== Cupriavidus necator PHG231 (Pribosyltran domain-containing protein) [Q7WXA5] ==

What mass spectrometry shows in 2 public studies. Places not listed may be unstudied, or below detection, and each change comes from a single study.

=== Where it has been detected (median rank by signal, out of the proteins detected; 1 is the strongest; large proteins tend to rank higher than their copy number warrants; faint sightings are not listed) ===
• cultured cells	#790 of 2000 (1 study)

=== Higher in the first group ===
• dilution rate 0.25 per h vs 0.05 per h, both fructose-limited, in Cupriavidus necator H16 cells from substrate-limited chemostats: 5.3x (n=4)

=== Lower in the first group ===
• 5% CO2 vs 0.05% CO2, in Cupriavidus necator H16 strain 2071 autotrophic cultures: 1.9x (n=3)